**HMGCR, 3-hydroxy-3-methylglutaryl coenzyme A reductase, Gallus gallus**

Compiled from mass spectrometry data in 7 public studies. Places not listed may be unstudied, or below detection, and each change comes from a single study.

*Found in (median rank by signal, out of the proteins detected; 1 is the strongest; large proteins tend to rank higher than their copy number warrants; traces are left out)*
* chondrogenic micromass culture; rank 1700 of 5900 (1 study)
* DT40 cells; rank 1800 of 5100 (2 studies, 1100 to 2500)
* brain; rank 2800 of 6300 (1 study)
* midbrain; rank 2800 of 5800 (1 study)
* bursa of Fabricius (Gallus gallus with Reticuloendotheliosis virus); rank 3600 of 5600 (1 study)

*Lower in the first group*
* chondrogenic micromass cultures from chicken embryonic limb bud chondroprogenitor cells | day 15 vs day 1 of chondrogenic culture | 2.4x (n=3)
* chondrogenic micromass cultures from chicken embryonic limb bud chondroprogenitor cells | day 6 vs day 1 of chondrogenic culture | 4.7x (n=3)

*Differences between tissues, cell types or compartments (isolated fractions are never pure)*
* Gallus gallus embryo cells | migrasomes (collagen) vs cell body | 4x lower (n=3)
* Gallus gallus embryo cells | migrasomes (trypsin) vs cell body | 3.9x lower (n=2)